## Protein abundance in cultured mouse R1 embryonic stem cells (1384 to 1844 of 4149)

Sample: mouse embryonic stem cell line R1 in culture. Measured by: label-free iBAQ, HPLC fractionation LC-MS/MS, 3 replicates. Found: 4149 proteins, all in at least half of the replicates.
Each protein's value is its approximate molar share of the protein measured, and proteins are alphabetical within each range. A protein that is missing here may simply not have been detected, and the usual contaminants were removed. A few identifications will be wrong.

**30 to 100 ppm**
* Aars1 (Alanine--tRNA ligase, cytoplasmic)
* Abcb10 (ATP-binding cassette sub-family B member 10, mitochondrial)
* Abcf1 (ATP-binding cassette sub-family F member 1)
* Abhd12 (Lysophosphatidylserine lipase ABHD12)
* Abracl (Costars family protein ABRACL)
* Acbd3 (Golgi resident protein GCP60)
* Acly (ATP-citrate synthase)
* Acot8 (Acyl-coenzyme A thioesterase 8)
* Acsf3 (Malonate--CoA ligase ACSF3, mitochondrial)
* Acsl4 (Long-chain-fatty-acid--CoA ligase 4)
* Actl6a (Actin-like protein 6A)
* Actr1b (Beta-centractin)
* Adh5 (Alcohol dehydrogenase class-3)
* Alas1 (5-aminolevulinate synthase, non-specific, mitochondrial)
* Aldh5a1 (Succinate-semialdehyde dehydrogenase, mitochondrial)
* Alg2 (Alpha-1,3/1,6-mannosyltransferase ALG2)
* Anln (Anillin)
* Anxa11 (Annexin A11)
* Api5 (Apoptosis inhibitor 5)
* Aplp2 (Amyloid beta precursor like protein 2)
* Arpp19 (cAMP-regulated phosphoprotein 19)
* Atf6b (Cyclic AMP-dependent transcription factor ATF-6 beta)
* Atic (Bifunctional purine biosynthesis protein ATIC)
* Atl2 (Atlastin-2)
* Atp2b1 (Plasma membrane calcium-transporting ATPase 1)
* Atp6ap1 (V-type proton ATPase subunit S1)
* Atp6v0a1 (V-type proton ATPase 116 kDa subunit a 1)
* Atp6v1e1 (V-type proton ATPase subunit E 1)
* Atp6v1h (V-type proton ATPase subunit H)
* Atpaf2 (ATP synthase mitochondrial F1 complex assembly factor 2)
* Bbc3 (Bcl-2-binding component 3)
* Bcat1 (Branched-chain-amino-acid aminotransferase, cytosolic)
* Bckdk (Branched-chain alpha-ketoacid dehydrogenase kinase)
* Bclaf1 (Bcl-2-associated transcription factor 1)
* Bet1 (BET1 homolog)
* Bnip1 (Vesicle transport protein SEC20)
* Bphl (Serine hydrolase BPHL)
* Bpnt2 (Golgi-resident adenosine 3',5'-bisphosphate 3'-phosphatase)
* Bri3bp (BRI3-binding protein)
* Brk1 (Protein BRICK1)
* Bst2 (Bone marrow stromal antigen 2)
* Cad (Multifunctional protein CAD)
* Cap1 (Adenylyl cyclase-associated protein 1)
* Cbr1 (Carbonyl reductase [NADPH] 1)
* Cbx5 (Chromobox protein homolog 5)
* Ccdc127 (Coiled-coil domain-containing protein 127)
* Ccdc51 (Mitochondrial potassium channel)
* Ccdc90b (Coiled-coil domain-containing protein 90B, mitochondrial)
* Ccnb1 (G2/mitotic-specific cyclin-B1)
* Cdc5l (Cell division cycle 5-like protein)
* Cdk2 (Cyclin-dependent kinase 2)
* Cdk5rap1 (Mitochondrial tRNA methylthiotransferase CDK5RAP1)
* Cds2 (Phosphatidate cytidylyltransferase 2)
* Cenpv (Centromere protein V)
* Cep55 (Centrosomal protein of 55 kDa)
* Chchd7 (Coiled-coil-helix-coiled-coil-helix domain-containing protein 7)
* Chd4 (Chromodomain-helicase-DNA-binding protein 4)
* Chmp4b (Charged multivesicular body protein 4b)
* Chordc1 (Cysteine and histidine-rich domain-containing protein 1)
* Chtop (Chromatin target of PRMT1 protein)
* Ciao2b (Cytosolic iron-sulfur assembly component 2B)
* Cisd2 (CDGSH iron-sulfur domain-containing protein 2)
* Clgn (Calmegin)
* Clic4 (Chloride intracellular channel protein 4)
* Clptm1 (Putative lipid scramblase CLPTM1)
* Cmtr1 (Cap-specific mRNA (nucleoside-2'-O-)-methyltransferase 1)
* Cnot1 (CCR4-NOT transcription complex subunit 1)
* Cnot9 (CCR4-NOT transcription complex subunit 9)
* Cnpy3 (Protein canopy homolog 3)
* Coa7 (Cytochrome c oxidase assembly factor 7)
* Cobl (Protein cordon-bleu)
* Copg1 (Coatomer subunit gamma-1)
* Coro1b (Coronin-1B)
* Cox11 (Cytochrome c oxidase assembly protein COX11, mitochondrial)
* Cox20 (Cytochrome c oxidase assembly protein COX20, mitochondrial)
* Cpsf6 (Cleavage and polyadenylation specificity factor subunit 6)
* Crkl (Crk-like protein)
* Crtap (Cartilage-associated protein)
* Cryzl2 (Quinone oxidoreductase-like protein 2)
* Cse1l (Exportin-2)
* Ctps1 (CTP synthase 1)
* Ctsa (Lysosomal protective protein)
* Cubn (Cubilin)
* Dcp1a (mRNA-decapping enzyme 1A)
* Dctn2 (Dynactin subunit 2)
* Ddb1 (DNA damage-binding protein 1)
* Ddrgk1 (DDRGK domain-containing protein 1)
* Ddx18 (ATP-dependent RNA helicase DDX18)
* Ddx19a (ATP-dependent RNA helicase DDX19A)
* Ddx42 (ATP-dependent RNA helicase DDX42)
* Ddx47 (Probable ATP-dependent RNA helicase DDX47)
* Ddx54 (ATP-dependent RNA helicase DDX54)
* Dek (Protein DEK)
* Denr (Density-regulated protein)
* Dhcr7 (7-dehydrocholesterol reductase)
* Dhrs1 (Dehydrogenase/reductase SDR family member 1)
* Dhrs4 (Dehydrogenase/reductase SDR family member 4)
* Dlg1 (Disks large homolog 1)
* Dnaja2 (DnaJ homolog subfamily A member 2)
* Dnajb12 (DnaJ homolog subfamily B member 12)
* Dnajb6 (DnaJ homolog subfamily B member 6)
* Dnajc10 (DnaJ homolog subfamily C member 10)
* Dnajc2 (DnaJ homolog subfamily C member 2)
* Dnajc5 (DnaJ homolog subfamily C member 5)
* Dnajc8 (DnaJ homolog subfamily C member 8)
* Dnajc9 (DnaJ homolog subfamily C member 9)
* Dnmt1 (DNA (cytosine-5)-methyltransferase 1)
* Dpm1 (Dolichol-phosphate mannosyltransferase subunit 1)
* Dtx3l (E3 ubiquitin-protein ligase DTX3L)
* Dync1li1 (Cytoplasmic dynein 1 light intermediate chain 1)
* Ears2 (Nondiscriminating glutamyl-tRNA synthetase EARS2, mitochondrial)
* Edc3 (Enhancer of mRNA-decapping protein 3)
* Eed (Polycomb protein EED)
* Eef1e1 (Eukaryotic translation elongation factor 1 epsilon-1)
* Eif1a (Eukaryotic translation initiation factor 1A)
* Eif3j2 (Eukaryotic translation initiation factor 3 subunit J-B)
* Eif4g2 (Eukaryotic translation initiation factor 4 gamma 2)
* Elovl1 (Very long chain fatty acid elongase 1)
* Emb (Embigin)
* Emc10 (ER membrane protein complex subunit 10)
* Emc4 (ER membrane protein complex subunit 4)
* Enah (Protein enabled homolog)
* Epb41l2 (Band 4.1-like protein 2)
* Ephx2 (Bifunctional epoxide hydrolase 2)
* Exd2 (Exonuclease 3'-5' domain-containing protein 2)
* F11r (Junctional adhesion molecule A)
* Fads2 (Acyl-CoA 6-desaturase)
* Fahd2a (Oxaloacetate tautomerase Fahd2a, mitochondrial)
* Fam210a (Protein FAM210A)
* Fam50a (Protein FAM50A)
* Fars2 (Phenylalanine--tRNA ligase, mitochondrial)
* Fastkd5 (FAST kinase domain-containing protein 5, mitochondrial)
* Fblim1 (Filamin-binding LIM protein 1)
* Fen1 (Flap endonuclease 1)
* Fhl1 (Four and a half LIM domains protein 1)
* Fmr1 (Fragile X messenger ribonucleoprotein 1)
* Fn1 (Fibronectin)
* Fxr2 (RNA-binding protein FXR2)
* Gab1 (GRB2-associated-binding protein 1)
* Gabarapl2 (Gamma-aminobutyric acid receptor-associated protein-like 2)
* Galnt1 (Polypeptide N-acetylgalactosaminyltransferase 1)
* Galnt2 (Polypeptide N-acetylgalactosaminyltransferase 2)
* Gatad2a (Transcriptional repressor p66 alpha)
* Gga2 (ADP-ribosylation factor-binding protein GGA2)
* Glmp (Glycosylated lysosomal membrane protein)
* Glod4 (Glyoxalase domain-containing protein 4)
* Glrx2 (Glutaredoxin-2, mitochondrial)
* Gm2a (Ganglioside GM2 activator)
* Gnai3 (Guanine nucleotide-binding protein G(i) subunit alpha-3)
* Gnas (Guanine nucleotide-binding protein G(s) subunit alpha isoforms short)
* Gng3 (Guanine nucleotide-binding protein G(I)/G(S)/G(O) subunit gamma-3)
* Gnl3 (Guanine nucleotide-binding protein-like 3)
* Gnpat (Dihydroxyacetone phosphate acyltransferase)
* Golph3 (Golgi phosphoprotein 3)
* Golt1b (Vesicle transport protein GOT1B)
* Gorasp2 (Golgi reassembly-stacking protein 2)
* Gpa33 (Cell surface A33 antigen)
* Gpi (Glucose-6-phosphate isomerase)
* Gpx7 (Glutathione peroxidase 7)
* Grhpr (Glyoxylate reductase/hydroxypyruvate reductase)
* Gtf2e1 (General transcription factor IIE subunit 1)
* Gtf2e2 (General transcription factor IIE subunit 2)
* Gtpbp10 (GTP-binding protein 10)
* Gtpbp4 (GTP-binding protein 4)
* Guk1 (Guanylate kinase)
* H2bc12 (Histone H2B type 1-K)
* Hemk1 (MTRF1L release factor glutamine methyltransferase)
* Hexa (Beta-hexosaminidase subunit alpha)
* Hprt1 (Hypoxanthine-guanine phosphoribosyltransferase)
* Hsd17b11 (Estradiol 17-beta-dehydrogenase 11)
* Hsdl1 (Inactive hydroxysteroid dehydrogenase-like protein 1)
* Hspg2 (Basement membrane-specific heparan sulfate proteoglycan core protein)
* Iars1 (Isoleucine--tRNA ligase, cytoplasmic)
* Idi1 (Isopentenyl-diphosphate Delta-isomerase 1)
* Ilf3 (Interleukin enhancer-binding factor 3)
* Impact (Protein IMPACT)
* Isca1 (Iron-sulfur cluster assembly 1 homolog, mitochondrial)
* Itga5 (Integrin alpha-5)
* Ivd (Isovaleryl-CoA dehydrogenase, mitochondrial)
* Jagn1 (Protein jagunal homolog 1)
* Jup (Junction plakoglobin)
* Kctd5 (BTB/POZ domain-containing protein KCTD5)
* Kdsr (3-ketodihydrosphingosine reductase)
* Kif5b (Kinesin-1 heavy chain)
* Kpna3 (Importin subunit alpha-4)
* Kpna6 (Importin subunit alpha-7)
* Kyat3 (Kynurenine--oxoglutarate transaminase 3)
* Lactb (Serine beta-lactamase-like protein LACTB, mitochondrial)
* Lama1 (Laminin subunit alpha-1)
* Lamp2 (Lysosome-associated membrane glycoprotein 2)
* Larp1 (La-related protein 1)
* Lgals3 (Galectin-3)
* Lig1 (DNA ligase 1)
* Lima1 (LIM domain and actin-binding protein 1)
* Llgl2 (LLGL scribble cell polarity complex component 2)
* Llph (Protein LLP homolog)
* Lsm2 (U6 snRNA-associated Sm-like protein LSm2)
* Lsm4 (U6 snRNA-associated Sm-like protein LSm4)
* Lsm6 (U6 snRNA-associated Sm-like protein LSm6)
* Magt1 (Dolichyl-diphosphooligosaccharide--protein glycosyltransferase subunit MAGT1)
* Mak16 (Protein MAK16 homolog)
* Marcks (Myristoylated alanine-rich C-kinase substrate)
* Mars2 (Methionine--tRNA ligase, mitochondrial)
* Mcee (Methylmalonyl-CoA epimerase, mitochondrial)
* Mcm2 (DNA replication licensing factor MCM2)
* Mcm4 (DNA replication licensing factor MCM4)
* Mcm6 (DNA replication licensing factor MCM6)
* Mcts1 (Malignant T-cell-amplified sequence 1)
* Mdh1 (Malate dehydrogenase, cytoplasmic)
* Mdk (Midkine)
* Me1 (NADP-dependent malic enzyme)
* Mest (Mesoderm-specific transcript protein)
* Metap1 (Methionine aminopeptidase 1)
* Metap2 (Methionine aminopeptidase 2)
* Mia3 (Transport and Golgi organization protein 1 homolog)
* Minpp1 (Multiple inositol polyphosphate phosphatase 1)
* Mipep (Mitochondrial intermediate peptidase)
* Mrm3 (rRNA methyltransferase 3, mitochondrial)
* Mrpl2 (Large ribosomal subunit protein uL2m)
* Mrto4 (mRNA turnover protein 4 homolog)
* Msh2 (DNA mismatch repair protein Msh2)
* Msh6 (DNA mismatch repair protein Msh6)
* Msi2 (RNA-binding protein Musashi homolog 2)
* Mt1 (Metallothionein-1)
* Mtch1 (Mitochondrial carrier homolog 1)
* Mtif2 (Translation initiation factor IF-2, mitochondrial)
* Mtnap1 (Mitochondrial nucleoid-associated protein 1)
* Mto1 (5-taurinomethyluridine-[tRNA] synthase subunit MTO1, mitochondrial)
* Mtpn (Myotrophin)
* Mtres1 (Mitochondrial transcription rescue factor 1)
* Mtrf1 (Peptide chain release factor 1, mitochondrial)
* Mul1 (Mitochondrial ubiquitin ligase activator of NFKB 1)
* Mycbp (c-Myc-binding protein)
* Myo1b (Unconventional myosin-Ib)
* Myo1c (Unconventional myosin-Ic)
* Napg (Gamma-soluble NSF attachment protein)
* Nars1 (Asparagine--tRNA ligase, cytoplasmic)
* Naxd (ATP-dependent (S)-NAD(P)H-hydrate dehydratase)
* Ncstn (Nicastrin)
* Ndufaf5 (Arginine-hydroxylase NDUFAF5, mitochondrial)
* Ndufaf7 (Protein arginine methyltransferase NDUFAF7, mitochondrial)
* Necap1 (Adaptin ear-binding coat-associated protein 1)
* Nfya (Nuclear transcription factor Y subunit alpha)
* Nid1 (Nidogen-1)
* Nif3l1 (NIF3-like protein 1)
* Nmd3 (60S ribosomal export protein NMD3)
* Nme4 (Nucleoside diphosphate kinase, mitochondrial)
* Nmt2 (Glycylpeptide N-tetradecanoyltransferase 2)
* Noa1 (Nitric oxide-associated protein 1)
* Npepps (Puromycin-sensitive aminopeptidase)
* Nradd (Death domain-containing membrane protein NRADD)
* Nsd1 (Histone-lysine N-methyltransferase, H3 lysine-36 specific)
* Nsun2 (RNA cytosine C(5)-methyltransferase NSUN2)
* Nubpl (Iron-sulfur cluster transfer protein NUBPL)
* Nudcd2 (NudC domain-containing protein 2)
* Nup35 (Nucleoporin NUP35)
* Nup37 (Nucleoporin Nup37)
* Nup43 (Nucleoporin Nup43)
* Ola1 (Obg-like ATPase 1)
* Ormdl2 (ORM1-like protein 2)
* P33monox (Putative monooxygenase p33MONOX)
* Pafah1b1 (Platelet-activating factor acetylhydrolase IB subunit beta)
* Pars2 (Probable proline--tRNA ligase, mitochondrial)
* Pbdc1 (Protein PBDC1)
* Pcca (Propionyl-CoA carboxylase alpha chain, mitochondrial)
* Pcmt1 (Protein-L-isoaspartate(D-aspartate) O-methyltransferase)
* Pcnp (PEST proteolytic signal-containing nuclear protein)
* Pcyox1l (Prenylcysteine oxidase 1-like)
* Pdap1 (28 kDa heat- and acid-stable phosphoprotein)
* Pde12 (2',5'-phosphodiesterase 12)
* Pdlim5 (PDZ and LIM domain protein 5)
* Pdzd11 (PDZ domain-containing protein 11)
* Pes1 (Pescadillo homolog)
* Pex11b (Peroxisomal membrane protein 11B)
* Pex3 (Peroxisomal biogenesis factor 3)
* Pfkp (ATP-dependent 6-phosphofructokinase, platelet type)
* Pgd (6-phosphogluconate dehydrogenase, decarboxylating)
* Pgs1 (CDP-diacylglycerol--glycerol-3-phosphate 3-phosphatidyltransferase, mitochondrial)
* Phf5a (PHD finger-like domain-containing protein 5A)
* Phgdh (D-3-phosphoglycerate dehydrogenase)
* Pi4k2a (Phosphatidylinositol 4-kinase type 2-alpha)
* Pigk (GPI-anchor transamidase)
* Pigs (GPI-anchor transamidase component PIGS)
* Pipox (Peroxisomal sarcosine oxidase)
* Pitpnb (Phosphatidylinositol transfer protein beta isoform)
* Pla2g12a (Group XIIA secretory phospholipase A2)
* Plscr1 (Phospholipid scramblase 1)
* Pml (Protein PML)
* Pnp (Purine nucleoside phosphorylase)
* Podxl (Podocalyxin)
* Poglut1 (Protein O-glucosyltransferase 1)
* Polr2h (DNA-directed RNA polymerases I, II, and III subunit RPABC3)
* Ppa1 (Inorganic pyrophosphatase)
* Ppid (Peptidyl-prolyl cis-trans isomerase D)
* Ppil1 (Peptidyl-prolyl cis-trans isomerase-like 1)
* Ppox (Protoporphyrinogen oxidase)
* Ppp2r1b (Serine/threonine-protein phosphatase 2A 65 kDa regulatory subunit A beta isoform)
* Ppp2r2a (Serine/threonine-protein phosphatase 2A 55 kDa regulatory subunit B alpha isoform)
* Prkar1a (cAMP-dependent protein kinase type I-alpha regulatory subunit)
* Prkar2a (cAMP-dependent protein kinase type II-alpha regulatory subunit)
* Prodh (Proline dehydrogenase 1, mitochondrial)
* Prpf8 (Pre-mRNA-processing-splicing factor 8)
* Psat1 (Phosphoserine aminotransferase)
* Psma3 (Proteasome subunit alpha type-3)
* Psma6 (Proteasome subunit alpha type-6)
* Psmb4 (Proteasome subunit beta type-4)
* Psmd1 (26S proteasome non-ATPase regulatory subunit 1)
* Psmd12 (26S proteasome non-ATPase regulatory subunit 12)
* Psmd13 (26S proteasome non-ATPase regulatory subunit 13)
* Psmd2 (26S proteasome non-ATPase regulatory subunit 2)
* Psmd3 (26S proteasome non-ATPase regulatory subunit 3)
* Psmd4 (26S proteasome non-ATPase regulatory subunit 4)
* Psmd6 (26S proteasome non-ATPase regulatory subunit 6)
* Ptbp3 (Polypyrimidine tract-binding protein 3)
* Ptges (Prostaglandin E synthase)
* Ptges2 (Prostaglandin E synthase 2)
* Ptk7 (Inactive tyrosine-protein kinase 7)
* Ptpn1 (Tyrosine-protein phosphatase non-receptor type 1)
* Puf60 (Poly(U)-binding-splicing factor PUF60)
* Pycr1 (Pyrroline-5-carboxylate reductase 1, mitochondrial)
* Qki (KH domain-containing RNA-binding protein QKI)
* Qrsl1 (Glutamyl-tRNA(Gln) amidotransferase subunit A, mitochondrial)
* Rab21 (Ras-related protein Rab-21)
* Rab23 (Ras-related protein Rab-23)
* Rab5b (Ras-related protein Rab-5B)
* Rabac1 (Prenylated Rab acceptor protein 1)
* Rad23b (UV excision repair protein RAD23 homolog B)
* Rangap1 (Ran GTPase-activating protein 1)
* Rap2c (Ras-related protein Rap-2c)
* Raver1 (Ribonucleoprotein PTB-binding 1)
* Rbm14 (RNA-binding protein 14)
* Rbm25 (RNA-binding protein 25)
* Rbm39 (RNA-binding protein 39)
* Rbpj (Recombining binding protein suppressor of hairless)
* Rcc1l (RCC1-like G exchanging factor-like protein)
* Rdh13 (Retinol dehydrogenase 13)
* Rer1 (Protein RER1)
* Rexo2 (Oligoribonuclease, mitochondrial)
* Rfc3 (Replication factor C subunit 3)
* Rfc4 (Replication factor C subunit 4)
* Rfc5 (Replication factor C subunit 5)
* Rnps1 (RNA-binding protein with serine-rich domain 1)
* Rpa1 (Replication protein A 70 kDa DNA-binding subunit)
* Rpa2 (Replication protein A 32 kDa subunit)
* Rpa3 (Replication protein A 14 kDa subunit)
* Rpl10l (Large ribosomal subunit protein uL16-like)
* Rpusd4 (Pseudouridylate synthase RPUSD4, mitochondrial)
* Rrp9 (U3 small nucleolar RNA-interacting protein 2)
* Rtn4ip1 (NAD(P)H oxidoreductase RTN4IP1, mitochondrial)
* Sap18 (Histone deacetylase complex subunit SAP18)
* Sbds (Ribosome maturation protein SBDS)
* Scamp1 (Secretory carrier-associated membrane protein 1)
* Scarb2 (Lysosome membrane protein 2)
* Sco2 (Protein SCO2 homolog, mitochondrial)
* Sdf4 (45 kDa calcium-binding protein)
* Sec11a (Signal peptidase complex catalytic subunit SEC11A)
* Sec23a (Protein transport protein Sec23A)
* Sec63 (Translocation protein SEC63 homolog)
* Seh1l (Nucleoporin SEH1)
* Selenof (Selenoprotein F)
* Septin9 (Septin-9)
* Sf3a1 (Splicing factor 3A subunit 1)
* Sf3a2 (Splicing factor 3A subunit 2)
* Sf3a3 (Splicing factor 3A subunit 3)
* Sf3b1 (Splicing factor 3B subunit 1)
* Sf3b3 (Splicing factor 3B subunit 3)
* Sf3b4 (Splicing factor 3B subunit 4)
* Sf3b6 (Splicing factor 3B subunit 6)
* Shmt1 (Serine hydroxymethyltransferase, cytosolic)
* Skic8 (Superkiller complex protein 8)
* Slc12a7 (Solute carrier family 12 member 7)
* Slc25a12 (Electrogenic aspartate/glutamate antiporter SLC25A12, mitochondrial)
* Slc25a22 (Mitochondrial glutamate carrier 1)
* Slc25a31 (ADP/ATP translocase 4)
* Slc39a7 (Zinc transporter SLC39A7)
* Slc7a3 (Cationic amino acid transporter 3)
* Slx9 (Ribosome biogenesis protein SLX9 homolog)
* Smarcc1 (SWI/SNF complex subunit SMARCC1)
* Smc3 (Structural maintenance of chromosomes protein 3)
* Smim12 (Small integral membrane protein 12)
* Smim8 (Small integral membrane protein 8)
* Smpd4 (Sphingomyelin phosphodiesterase 4)
* Snrnp200 (U5 small nuclear ribonucleoprotein 200 kDa helicase)
* Snrpa (U1 small nuclear ribonucleoprotein A)
* Snrpb2 (U2 small nuclear ribonucleoprotein B'')
* Snx12 (Sorting nexin-12)
* Snx2 (Sorting nexin-2)
* Snx27 (Sorting nexin-27)
* Soat1 (Sterol O-acyltransferase 1)
* Sox2 (Transcription factor SOX-2)
* Sptlc1 (Serine palmitoyltransferase 1)
* Sptlc2 (Serine palmitoyltransferase 2)
* Sqle (Squalene monooxygenase)
* Srm (Spermidine synthase)
* Srpk1 (SRSF protein kinase 1)
* Ssrp1 (FACT complex subunit SSRP1)
* Stmn2 (Stathmin-2)
* Strn3 (Striatin-3)
* Stx7 (Syntaxin-7)
* Stx8 (Syntaxin-8)
* Sumf2 (Inactive C-alpha-formylglycine-generating enzyme 2)
* Sun1 (SUN domain-containing protein 1)
* Supt16h (FACT complex subunit SPT16)
* Surf1 (Surfeit locus protein 1)
* Tcerg1 (Transcription elongation regulator 1)
* Tcof1 (Treacle protein)
* Tfpi (Tissue factor pathway inhibitor)
* Thrap3 (Thyroid hormone receptor-associated protein 3)
* Thy1 (Thy-1 membrane glycoprotein)
* Tial1 (Nucleolysin TIAR)
* Tigar (Fructose-2,6-bisphosphatase TIGAR)
* Timm22 (Mitochondrial import inner membrane translocase subunit Tim22)
* Tjp1 (Tight junction protein 1)
* Tjp2 (Tight junction protein 2)
* Tln1 (Talin-1)
* Tmed1 (Transmembrane emp24 domain-containing protein 1)
* Tmem165 (Putative divalent cation/proton antiporter TMEM165)
* Tmem167a (Protein kish-A)
* Tmem214 (Transmembrane protein 214)
* Tmx2 (Thioredoxin-related transmembrane protein 2)
* Tnpo1 (Transportin-1)
* Top1 (DNA topoisomerase 1)
* Tor2a (Torsin-2A)
* Tpp1 (Tripeptidyl-peptidase 1)
* Trabd (TraB domain-containing protein)
* Trim71 (E3 ubiquitin-protein ligase TRIM71)
* Trmt112 (Multifunctional methyltransferase subunit TRM112-like protein)
* Tsn (Translin)
* Tspan31 (Tetraspanin-31)
* Tstd3 (Thiosulfate sulfurtransferase/rhodanese-like domain-containing protein 3)
* Tubg1 (Tubulin gamma-1 chain)
* Txlna (Alpha-taxilin)
* Txndc17 (Thioredoxin domain-containing protein 17)
* Txnrd1 (Thioredoxin reductase 1, cytoplasmic)
* Ubac2 (Ubiquitin-associated domain-containing protein 2)
* Ubl5 (Ubiquitin-like protein 5)
* Ubtf (Nucleolar transcription factor 1)
* Ubxn1 (UBX domain-containing protein 1)
* Ubxn4 (UBX domain-containing protein 4)
* Uchl5 (Ubiquitin carboxyl-terminal hydrolase isozyme L5)
* Ufc1 (Ubiquitin-fold modifier-conjugating enzyme 1)
* Ufl1 (E3 UFM1-protein ligase 1)
* Umps (Uridine 5'-monophosphate synthase)
* Uqcc1 (Ubiquinol-cytochrome c reductase complex assembly factor 1)
* Uqcc3 (Ubiquinol-cytochrome-c reductase complex assembly factor 3)
* Uqcc4 (Ubiquinol-cytochrome c reductase complex assembly factor 4)
* Usp10 (Ubiquitin carboxyl-terminal hydrolase 10)
* Usp7 (Ubiquitin carboxyl-terminal hydrolase 7)
* Vamp4 (Vesicle-associated membrane protein 4)
* Vamp7 (Vesicle-associated membrane protein 7)
* Vamp8 (Vesicle-associated membrane protein 8)
* Vat1 (Synaptic vesicle membrane protein VAT-1 homolog)
* Vkorc1l1 (Vitamin K epoxide reductase complex subunit 1-like protein 1)
* Vps25 (Vacuolar protein-sorting-associated protein 25)
* Vps26a (Vacuolar protein sorting-associated protein 26A)
* Vps26b (Vacuolar protein sorting-associated protein 26B)
* Wdr18 (WD repeat-containing protein 18)
* Yars1 (Tyrosine--tRNA ligase, cytoplasmic)
* Ykt6 (Synaptobrevin homolog YKT6)
* Ythdf1 (YTH domain-containing family protein 1)
* Zfpl1 (Zinc finger protein-like 1)